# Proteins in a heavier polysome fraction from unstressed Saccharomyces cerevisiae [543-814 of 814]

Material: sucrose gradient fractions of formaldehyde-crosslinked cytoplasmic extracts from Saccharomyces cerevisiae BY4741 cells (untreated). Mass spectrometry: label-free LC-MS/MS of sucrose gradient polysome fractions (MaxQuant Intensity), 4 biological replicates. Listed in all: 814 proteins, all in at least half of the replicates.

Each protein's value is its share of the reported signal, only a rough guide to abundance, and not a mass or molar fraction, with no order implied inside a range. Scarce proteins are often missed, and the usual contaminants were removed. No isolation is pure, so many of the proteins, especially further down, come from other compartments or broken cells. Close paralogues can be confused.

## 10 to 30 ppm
  AKR1 Palmitoyltransferase AKR1; usual location: early endosome membrane and Golgi
  ALD5 Aldehyde dehydrogenase 5, mitochondrial; usual location: mitochondrion
  ARC40 Actin-related protein 2/3 complex subunit 1; usual location: cytoplasm and cytoskeleton
  ARF2 ADP-ribosylation factor 2; usual location: Golgi
  ARG4 Argininosuccinate lyase
  ARO3 Phospho-2-dehydro-3-deoxyheptonate aldolase, phenylalanine-inhibited
  AVT7 Vacuolar amino acid transporter 7; usual location: vacuole
  CAF20 Cap-associated protein CAF20; usual location: cytoplasm
  CAP2 F-actin-capping protein subunit beta; usual location: cytoplasm and cytoskeleton
  CAR2 Ornithine aminotransferase; usual location: cytoplasm
  CCR4 CCR4-Not complex 3'-5'-exoribonuclease subunit Ccr4; usual location: cytoplasm and nucleus
  CKA2 Casein kinase II subunit alpha'
  COR1 Cytochrome b-c1 complex subunit 1, mitochondrial; usual location: mitochondrion
  CPA1 Carbamoyl phosphate synthase arginine-specific small chain; usual location: cytoplasm
  DCS1 m7GpppX diphosphatase; usual location: cytoplasm and perinuclear region
  DST1 Transcription elongation factor S-II; usual location: nucleus
  EHT1 Medium-chain fatty acid ethyl ester synthase/esterase 2
  ELP2 Elongator complex protein 2; usual location: cytoplasm and nucleus
  ELP3 Elongator complex protein 3; usual location: cytoplasm and nucleus
  EMG1 Ribosomal RNA small subunit methyltransferase NEP1; usual location: nucleus and nucleolus
  EMI2 Putative glucokinase-2; usual location: cytoplasm
  ERB1 Ribosome biogenesis protein ERB1; usual location: nucleus and nucleolus
  ERG11 Lanosterol 14-alpha demethylase CYP51; usual location: endoplasmic reticulum
  ERP1 Protein ERP1; usual location: endoplasmic reticulum
  EXG1 Glucan 1,3-beta-glucosidase I/II; usual location: secreted and cell wall
  FAA1 Long-chain-fatty-acid--CoA ligase 1; usual location: lipid droplet and cell membrane
  FOL2 GTP cyclohydrolase 1
  FPR2 Peptidyl-prolyl cis-trans isomerase FPR2; usual location: endoplasmic reticulum
  GBP2 Serine/arginine (SR)-type shuttling mRNA binding protein GBP2; usual location: cytoplasm and nucleus
  GPD2 Glycerol-3-phosphate dehydrogenase [NAD(+)] 2, mitochondrial; usual location: cytoplasm and mitochondrion
  GSH2 Glutathione synthetase GSH2
  HAM1 Inosine triphosphate pyrophosphatase; usual location: cytoplasm and nucleus
  HCR1 Eukaryotic translation initiation factor 3 subunit J; usual location: cytoplasm
  HEM2 Delta-aminolevulinic acid dehydratase
  HGH1 Protein HGH1
  HIS5 Histidinol-phosphate aminotransferase
  HIS7 Imidazole glycerol phosphate synthase hisHF
  HMF1 Protein HMF1; usual location: cytoplasm and nucleus
  HPT1 Hypoxanthine-guanine phosphoribosyltransferase; usual location: cytoplasm and nucleus
  HSP10 10 kDa heat shock protein, mitochondrial; usual location: mitochondrion
  KRE2 Glycolipid 2-alpha-mannosyltransferase; usual location: Golgi
  KTR3 Probable mannosyltransferase KTR3; usual location: membrane
  LAP2 Leucine aminopeptidase 2; usual location: cytoplasm and nucleus
  LAP3 Cysteine proteinase 1, mitochondrial; usual location: cytoplasm and mitochondrion
  LSC1 Succinate--CoA ligase [ADP-forming] subunit alpha, mitochondrial; usual location: mitochondrion
  LSM1 LSM1-LSM7 complex subunit LSM1; usual location: nucleus and cytoplasm
  LSM2 LSM complex subunit LSM2; usual location: nucleus and nucleolus
  LSM5 LSM complex subunit LSM5; usual location: nucleus and nucleolus
  LSP1 Sphingolipid long chain base-responsive protein LSP1; usual location: cytoplasm and cell cortex
  LYS1 Saccharopine dehydrogenase [NAD(+), L-lysine-forming]; usual location: peroxisome
  LYS2 L-2-aminoadipate reductase
  LYS9 Saccharopine dehydrogenase [NADP(+), L-glutamate-forming]
  MDH1 Malate dehydrogenase, mitochondrial; usual location: mitochondrion
  MDH3 Malate dehydrogenase, peroxisomal; usual location: peroxisome
  MEU1 S-methyl-5'-thioadenosine phosphorylase; usual location: cytoplasm and nucleus
  MNN11 Probable alpha-1,6-mannosyltransferase MNN11; usual location: Golgi
  MNN5 Alpha-1,2-mannosyltransferase MNN5; usual location: Golgi
  MNN9 Mannan polymerase complexes subunit MNN9; usual location: endoplasmic reticulum and Golgi
  MOT2 General negative regulator of transcription subunit 4; usual location: cytoplasm and nucleus
  MTC1 Maintenance of telomere capping protein 1; usual location: cytoplasm and cytoplasmic vesicle
  MYO2 Myosin-2; usual location: bud neck and bud tip
  NAB6 RNA-binding protein NAB6; usual location: cytoplasm
  NAN1 NET1-associated nuclear protein 1; usual location: nucleus and nucleolus
  NAP1 Nucleosome assembly protein; usual location: cytoplasm and nucleus
  NIF3 NGG1-interacting factor 3; usual location: mitochondrion
  NOP1 rRNA 2'-O-methyltransferase fibrillarin; usual location: nucleus and nucleolus
  NOP7 Pescadillo homolog; usual location: nucleus and nucleolus
  OXP1 5-oxoprolinase; usual location: cytoplasm
  PAN5 2-dehydropantoate 2-reductase
  PDX3 Pyridoxamine 5'-phosphate oxidase; usual location: mitochondrion
  PGM1 Phosphoglucomutase 1; usual location: cytoplasm
  PGM2 Phosphoglucomutase 2; usual location: cytoplasm
  PHO13 4-nitrophenylphosphatase
  PRO1 Glutamate 5-kinase; usual location: cytoplasm
  PRP43 Pre-mRNA-splicing factor ATP-dependent RNA helicase PRP43; usual location: nucleus
  PRS1 Ribose-phosphate pyrophosphokinase 1; usual location: cytoplasm
  PRS5 Ribose-phosphate pyrophosphokinase 5; usual location: cytoplasm
  PST2 Protoplast secreted protein 2; usual location: secreted
  PUS7 Multisubstrate pseudouridine synthase 7; usual location: nucleus and cytoplasm
  QNS1 Glutamine-dependent NAD(+) synthetase
  RCO1 Transcriptional regulatory protein RCO1; usual location: nucleus
  RET1 DNA-directed RNA polymerase III subunit RPC2; usual location: nucleus
  RET2 Coatomer subunit delta; usual location: cytoplasm and Golgi
  RIX1 Pre-rRNA-processing protein RIX1; usual location: nucleus
  RKI1 Ribose-5-phosphate isomerase
  RLP7 Ribosome biogenesis protein RLP7; usual location: nucleus and nucleolus
  RPA49 DNA-directed RNA polymerase I subunit RPA49; usual location: nucleus and nucleolus
  RPB8 DNA-directed RNA polymerases I, II, and III subunit RPABC3; usual location: nucleus
  RPC19 DNA-directed RNA polymerases I and III subunit RPAC2; usual location: nucleus and nucleolus
  RPL36A Large ribosomal subunit protein eL36A; usual location: cytoplasm
  RPL37B Large ribosomal subunit protein eL37B; usual location: cytoplasm
  RPN10 26S proteasome regulatory subunit RPN10
  RPN11 Ubiquitin carboxyl-terminal hydrolase RPN11
  RPN8 26S proteasome regulatory subunit RPN8
  RPN9 26S proteasome regulatory subunit RPN9
  RPT3 26S proteasome regulatory subunit 6B homolog; usual location: cytoplasm and nucleus
  RPT4 26S proteasome subunit RPT4
  RPT5 26S proteasome regulatory subunit 6A; usual location: cytoplasm and nucleus
  RQC2 Ribosome quality control complex subunit 2; usual location: cytoplasm
  RSP5 E3 ubiquitin-protein ligase RSP5; usual location: cytoplasm and nucleus
  SEC13 Protein transport protein SEC13; usual location: cytoplasmic vesicle and copii-coated vesicle membrane
  SEC24 Protein transport protein SEC24; usual location: cytoplasm and cytoplasmic vesicle
  SEC31 Protein transport protein SEC31; usual location: cytoplasmic vesicle and copii-coated vesicle membrane
  SEC7 ADP-ribosylation factor guanine nucleotide-exchange factor SEC7; usual location: cytoplasm and Golgi
  SFA1 S-(hydroxymethyl)glutathione dehydrogenase; usual location: cytoplasm and mitochondrion
  SKI8 Antiviral protein SKI8; usual location: cytoplasm and nucleus
  SNF4 5'-AMP-activated protein kinase subunit gamma; usual location: nucleus and cytoplasm
  SOD2 Superoxide dismutase [Mn], mitochondrial; usual location: mitochondrion
  SPT16 FACT complex subunit SPT16; usual location: nucleus and chromosome
  SRP1 Importin subunit alpha; usual location: cytoplasm and perinuclear region
  SRP68 Signal recognition particle subunit SRP68; usual location: cytoplasm and nucleus
  SSH1 Sec sixty-one protein homolog; usual location: endoplasmic reticulum
  SXM1 Importin beta SMX1; usual location: cytoplasm and nucleus
  TIF6 Eukaryotic translation initiation factor 6; usual location: cytoplasm and nucleus
  TPD3 Protein phosphatase PP2A regulatory subunit A
  TPS2 Trehalose-phosphatase; usual location: cytoplasm
  TRM8 tRNA (guanine-N(7)-)-methyltransferase; usual location: nucleus
  TRM82 tRNA (guanine-N(7)-)-methyltransferase non-catalytic subunit TRM82; usual location: nucleus
  TUB1 Tubulin alpha-1 chain; usual location: cytoplasm and cytoskeleton
  TUF1 Elongation factor Tu, mitochondrial; usual location: mitochondrion
  UBC4/UBC5 Ubiquitin-conjugating enzyme E2 4
  URA4 Dihydroorotase
  URA8 CTP synthase 2; usual location: cytoplasm
  VAC8 Vacuolar protein 8; usual location: vacuole
  VCX1 Vacuolar calcium ion transporter; usual location: vacuole
  VIP1 Inositol hexakisphosphate and diphosphoinositol-pentakisphosphate kinase; usual location: cytoplasm and cytoskeleton
  VMA4 V-type proton ATPase subunit E; usual location: vacuole
  VMA8 V-type proton ATPase subunit D; usual location: vacuole
  YBL055C Deoxyribonuclease Tat-D; usual location: cytoplasm
  YCR090C UPF0587 protein YCR090C
  YDL086W Putative carboxymethylenebutenolidase
  YIP3 Prenylated Rab acceptor 1; usual location: Golgi and peroxisome
  YLR419W Putative ATP-dependent RNA helicase YLR419W; usual location: cytoplasm
  YMR027W Damage-control phosphatase YMR027W
  YNL108C Uncharacterized protein YNL108C
  YOP1 Protein YOP1; usual location: endoplasmic reticulum and Golgi
  YSA1 ADP-ribose pyrophosphatase

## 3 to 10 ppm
  ABP140 tRNA(Thr) (cytosine(32)-N(3))-methyltransferase; usual location: cytoplasm and cytoskeleton
  ACB1 Acyl-CoA-binding protein
  ADH4 Alcohol dehydrogenase 4; usual location: mitochondrion
  ARG7 Arginine biosynthesis bifunctional protein ArgJ, mitochondrial; usual location: mitochondrion
  ARL1 ADP-ribosylation factor-like protein 1; usual location: Golgi
  ARO7 Chorismate mutase; usual location: cytoplasm
  BCH1 Protein BCH1; usual location: Golgi
  BCP1 Protein BCP1; usual location: cytoplasm and nucleus
  BCY1 cAMP-dependent protein kinase regulatory subunit; usual location: cytoplasm and nucleus
  CAR1 Arginase
  CCS1 Superoxide dismutase 1 copper chaperone; usual location: cytoplasm and mitochondrion
  CPR3 Peptidyl-prolyl cis-trans isomerase C, mitochondrial; usual location: mitochondrion
  CPS1 Carboxypeptidase S; usual location: vacuole
  CSE1 Importin alpha re-exporter; usual location: cytoplasm and nucleus
  DUT1 Deoxyuridine 5'-triphosphate nucleotidohydrolase
  ECM29 Proteasome component ECM29; usual location: cytoplasm and nucleus
  ECM32 Putative ATP-dependent RNA helicase ECM32; usual location: cytoplasm
  ELO2 Fatty acid elongase 2; usual location: endoplasmic reticulum
  EMP70 Transmembrane 9 superfamily member 1; usual location: endosome membrane and vacuole
  EMW1 Essential for maintenance of the cell wall protein 1; usual location: cytoplasm and nucleus
  ERV29 ER-derived vesicles protein ERV29; usual location: endoplasmic reticulum
  FCY1 Cytosine deaminase; usual location: cytoplasm and nucleus
  FPR3 Peptidyl-prolyl cis-trans isomerase; usual location: nucleus and nucleolus
  GAD1 Glutamate decarboxylase
  GAS1 1,3-beta-glucanosyltransferase GAS1; usual location: cell membrane and secreted
  GCD6 Translation initiation factor eIF2B subunit epsilon; usual location: cytoplasm and cytosol
  GCN3 Translation initiation factor eIF2B subunit alpha; usual location: cytoplasm and cytosol
  GCV1 Aminomethyltransferase, mitochondrial; usual location: mitochondrion
  GCV3 Glycine cleavage system H protein, mitochondrial; usual location: mitochondrion
  GET4 Golgi to ER traffic protein 4; usual location: cytoplasm
  GLO3 ADP-ribosylation factor GTPase-activating protein GLO3; usual location: Golgi
  GPP2 Glycerol-1-phosphate phosphohydrolase 2; usual location: cytoplasm and nucleus
  GPX2 Glutathione peroxidase-like peroxiredoxin 2; usual location: cytoplasm and nucleus
  GRX3 Monothiol glutaredoxin-3
  HIS3 Imidazoleglycerol-phosphate dehydratase
  HOC1 Putative glycosyltransferase HOC1; usual location: Golgi
  HOM3 Aspartokinase
  HSP12 12 kDa heat shock protein
  HSP78 Heat shock protein 78, mitochondrial; usual location: mitochondrion
  HXT3 Low-affinity glucose transporter HXT3; usual location: membrane
  HYR1 Glutathione peroxidase-like peroxiredoxin HYR1; usual location: cytoplasm and mitochondrion
  IKI1 Elongator complex protein 5; usual location: cytoplasm and nucleus
  IMP3 U3 small nucleolar ribonucleoprotein protein IMP3; usual location: nucleus and nucleolus
  IPI3 Pre-rRNA-processing protein IPI3; usual location: nucleus
  KRE6 Beta-glucan synthesis-associated protein KRE6; usual location: Golgi
  LYS4 Homoaconitase, mitochondrial; usual location: mitochondrion
  MDH2 Malate dehydrogenase, cytoplasmic; usual location: cytoplasm
  MDM20 N-terminal acetyltransferase B complex subunit MDM20; usual location: cytoplasm
  MET7 Folylpolyglutamate synthase; usual location: mitochondrion and cytoplasm
  MNN2 Alpha-1,2-mannosyltransferase MNN2; usual location: Golgi
  MSH4 MutS protein homolog 4
  MTD1 Methylenetetrahydrofolate dehydrogenase [NAD(+)]; usual location: cytoplasm and nucleus
  NFS1 Cysteine desulfurase, mitochondrial; usual location: mitochondrion
  NHP6A Non-histone chromosomal protein 6A; usual location: nucleus and chromosome
  NIT3 Omega-amidase NIT3
  NOG2 Nucleolar GTP-binding protein 2; usual location: nucleus and nucleolus
  NOP58 Nucleolar protein 58; usual location: nucleus and nucleolus
  NPA3 GPN-loop GTPase 1; usual location: cytoplasm
  NSA1 Ribosome biogenesis protein NSA1; usual location: nucleus and nucleolus
  OPI3 Phosphatidyl-N-methylethanolamine N-methyltransferase; usual location: endoplasmic reticulum and mitochondrion
  PET9 ADP,ATP carrier protein 2; usual location: mitochondrion
  PHO3 Constitutive acid phosphatase
  POB3 FACT complex subunit POB3; usual location: nucleus and chromosome
  PPX1 Polyphosphatase
  PRD1 Saccharolysin; usual location: cytoplasm
  PRE4 Proteasome subunit beta type-7; usual location: cytoplasm and nucleus
  PSE1 Importin subunit beta-3; usual location: cytoplasm and nucleus
  PUP1 Proteasome subunit beta type-2; usual location: cytoplasm and nucleus
  PUP2 Proteasome subunit alpha type-5; usual location: cytoplasm and nucleus
  PUS1 tRNA pseudouridine synthase 1; usual location: nucleus
  PWP1 Periodic tryptophan protein 1
  PYC2 Pyruvate carboxylase 2; usual location: cytoplasm
  QRI1 UDP-N-acetylglucosamine pyrophosphorylase; usual location: cytoplasm
  RAD23 UV excision repair protein RAD23; usual location: nucleus and cytoplasm
  RAI1 Decapping nuclease RAI1; usual location: nucleus
  RAT1 5'-3' exoribonuclease 2; usual location: nucleus
  RBG2 Ribosome-interacting GTPase 2; usual location: cytoplasm
  RDI1 Rho GDP-dissociation inhibitor; usual location: cytoplasm
  RFC3 Replication factor C subunit 3; usual location: nucleus
  RIM1 Single-stranded DNA-binding protein RIM1, mitochondrial; usual location: mitochondrion
  RPF2 Ribosome biogenesis protein RPF2; usual location: nucleus and nucleolus
  RPN12 26S proteasome regulatory subunit RPN12
  RTG2 Retrograde regulation protein 2
  SAR1 Small COPII coat GTPase SAR1; usual location: cytoplasmic vesicle and copii-coated vesicle membrane
  SCS2 Vesicle-associated membrane protein-associated protein SCS2; usual location: endoplasmic reticulum and nucleus
  SCW4 Probable family 17 glucosidase SCW4; usual location: secreted and cell wall
  SEC17 Alpha-soluble NSF attachment protein; usual location: membrane
  SEC61 Protein transport protein SEC61; usual location: endoplasmic reticulum
  SFB3 SED5-binding protein 3; usual location: cytoplasm and Golgi
  SFM1 Protein arginine N-methyltransferase SFM1; usual location: cytoplasm
  SLF1 Protein SLF1
  SPT6 Transcription elongation factor SPT6; usual location: nucleus and chromosome
  SRP72 Signal recognition particle subunit SRP72; usual location: cytoplasm and endoplasmic reticulum
  SRV2 Adenylyl cyclase-associated protein; usual location: cytoplasm and cytoskeleton
  SST2 Protein SST2
  STT3 Dolichyl-diphosphooligosaccharide--protein glycosyltransferase subunit STT3; usual location: endoplasmic reticulum
  STV1 V-type proton ATPase subunit a, Golgi isoform; usual location: endosome membrane and Golgi
  TPS3 Trehalose synthase complex regulatory subunit TPS3; usual location: cytoplasm
  TYR1 Prephenate dehydrogenase [NADP(+)]
  UBP6 Ubiquitin carboxyl-terminal hydrolase 6
  URA6 Uridylate kinase; usual location: cytoplasm and nucleus
  UTP10 U3 small nucleolar RNA-associated protein 10; usual location: nucleus and nucleolus
  VPS21 Vacuolar protein sorting-associated protein 21; usual location: endosome membrane and mitochondrion
  YBL036C Pyridoxal phosphate homeostasis protein; usual location: cytoplasm and nucleus
  YIF1 Protein transport protein YIF1; usual location: endoplasmic reticulum and Golgi
  YKT6 Synaptobrevin homolog YKT6; usual location: cell membrane
  YOL057W Probable dipeptidyl peptidase 3; usual location: cytoplasm
  YOL098C Uncharacterized protein YOL098C
  YPK1/YPK2 Serine/threonine-protein kinase YPK1; usual location: cytoplasm and cell membrane
  YPT52 GTP-binding protein YPT52; usual location: cell membrane and endoplasmic reticulum

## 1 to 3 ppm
  CDC37 Hsp90 co-chaperone Cdc37; usual location: cytoplasm
  DOA1 Protein DOA1; usual location: nucleus and cytoplasm
  EMP47 Protein EMP47; usual location: Golgi and endoplasmic reticulum
  ERV46 ER-derived vesicles protein ERV46; usual location: endoplasmic reticulum and Golgi
  GCV2 Glycine dehydrogenase (decarboxylating), mitochondrial; usual location: mitochondrion
  HEM1 5-aminolevulinate synthase, mitochondrial; usual location: mitochondrion
  KAP104 Importin subunit beta-2; usual location: cytoplasm and nucleus
  LEC1 PX domain-containing protein LEC1; usual location: endoplasmic reticulum and lipid droplet
  LYS20 Homocitrate synthase, cytosolic isozyme; usual location: cytoplasm
  MGM101 Mitochondrial genome maintenance protein MGM101; usual location: mitochondrion
  NOP2 25S rRNA (cytosine(2870)-C(5))-methyltransferase; usual location: nucleus and nucleolus
  NPL4 Nuclear protein localization protein 4; usual location: cytoplasm and perinuclear region
  PCM1 Phosphoacetylglucosamine mutase; usual location: cytoplasm and nucleus
  PNP1 Purine nucleoside phosphorylase
  RLP24 Ribosome biogenesis protein RLP24; usual location: cytoplasm and nucleus
  RPC82 DNA-directed RNA polymerase III subunit RPC3; usual location: cytoplasm and nucleus
  RPF1 Ribosome production factor 1; usual location: nucleus and nucleolus
  SHP1 UBX domain-containing protein 1; usual location: nucleus and cytoplasm
  SMI1 Cell wall assembly regulator SMI1; usual location: nucleus
  SQT1 Ribosome assembly protein SQT1
  TOP2 DNA topoisomerase 2; usual location: nucleus
  TVP18 Golgi apparatus membrane protein TVP18; usual location: Golgi
  VPS72 Vacuolar protein sorting-associated protein 72; usual location: nucleus
  VPS74 Vacuolar protein sorting-associated protein 74; usual location: Golgi
  YGR210C Uncharacterized GTP-binding protein YGR210C